Pseudomonas aeruginosa PA14_07790 – Putative nucleotidyltransferase

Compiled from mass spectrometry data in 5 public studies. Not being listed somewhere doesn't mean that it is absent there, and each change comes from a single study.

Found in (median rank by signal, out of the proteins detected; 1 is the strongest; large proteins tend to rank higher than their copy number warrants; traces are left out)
* cultured cells	no. 1500 of 2700 (4 studies, 1100 to 2200)

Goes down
* 3 h vs 1 h of growth — Pseudomonas aeruginosa PA14 liquid cultures — 1.6x (n=4)
* 10 h vs 1 h of growth — Pseudomonas aeruginosa PA14 liquid cultures — 1.8x (n=4)